**UBLCP1 Ubiquitin-like domain-containing CTD phosphatase 1, Equus caballus**

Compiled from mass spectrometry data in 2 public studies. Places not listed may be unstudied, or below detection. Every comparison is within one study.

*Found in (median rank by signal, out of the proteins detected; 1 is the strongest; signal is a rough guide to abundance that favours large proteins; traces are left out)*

- myofibroblasts  #1900 of 3200 (1 study)
- deep digital flexor tendon  #2100 of 3900 (1 study)
- common digital extensor tendon  #2200 of 3800 (1 study)
- superficial digital flexor tendon  #2800 of 4600 (1 study)

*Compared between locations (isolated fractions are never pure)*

- superficial digital flexor tendon vs common digital extensor tendon — Equus caballus — 1.6-fold lower (n=19)